**Plcd4, 1-phosphatidylinositol 4,5-bisphosphate phosphodiesterase delta-4, Mus musculus [Q8K3R3]**

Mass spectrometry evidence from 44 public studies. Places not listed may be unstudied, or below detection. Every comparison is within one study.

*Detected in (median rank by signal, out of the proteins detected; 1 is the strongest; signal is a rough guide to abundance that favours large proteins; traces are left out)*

sperm — no. 1000 of 4200 (3 studies, 930 to 2400)
astrocytes — no. 1400 of 6800 (2 studies, 1200 to 1700)
gastrocnemius muscle — no. 1100 of 3400 (5 studies, 810 to 1700)
quadriceps muscle — no. 1300 of 3100 (3 studies, 1300 to 2000)
muscle — no. 1400 of 3500 (1 study)
skeletal muscle — no. 1700 of 3700 (8 studies, middle half 1500 to 2000)
rectus femoris muscle — no. 1600 of 2700 (1 study)
tibialis anterior muscle — no. 1600 of 2400 (2 studies, 1200 to 2100)
cortical cultures — no. 2400 of 4200 (1 study)
cortical astrocytes — no. 3000 of 6500 (1 study)
cortico-hippocampal neurons — no. 2600 of 3800 (1 study)
dorsal root ganglion — no. 4000 of 8800 (2 studies, 2300 to 5800)
midbrain — no. 3300 of 5100 (1 study)
striatum — no. 3500 of 5100 (1 study)
forebrain — no. 4400 of 7600 (1 study)
brain — no. 4600 of 7700 (4 studies, 3600 to 6700)
spinal cord stem cell cultures — no. 4800 of 7700 (1 study)
cerebellum — no. 4300 of 6300 (2 studies, 3800 to 4800)
hippocampal neurons — no. 4800 of 7300 (2 studies, 4200 to 5400)
thalamus — no. 5700 of 8800 (1 study)

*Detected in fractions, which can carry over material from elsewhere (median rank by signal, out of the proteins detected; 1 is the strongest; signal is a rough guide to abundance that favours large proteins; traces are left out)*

gastrocnemius muscle, soluble fraction — no. 740 of 4300 (1 study)
brain microvessels, microvascular fragments — no. 1900 of 9100 (1 study)

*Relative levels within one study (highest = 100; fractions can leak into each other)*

skeletal muscle 100, brain 10
dorsal root ganglion 100, dorsal spinal cord 29, sciatic nerve 19

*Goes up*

brown adipose tissue of adult mice | germline Ucp1 knockout vs wild type | 2.8-fold (n=8)
cultured dorsal root ganglion explants of adult wild-type mice | oxaliplatin (25 uM, 48 h) vs vehicle | 1.5-fold (n=4)

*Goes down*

gastrocnemius muscle of adult male mice | COX10 knockout vs wild type | 3.4-fold (n=3)
tibialis anterior skeletal muscle of adult mice | p300/CBP double knockout (day 5) vs wild type | 1.4-fold (n=3)

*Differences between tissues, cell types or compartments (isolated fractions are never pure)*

Mus musculus | dorsal spinal cord vs dorsal root ganglia | 3.4-fold lower (n=6)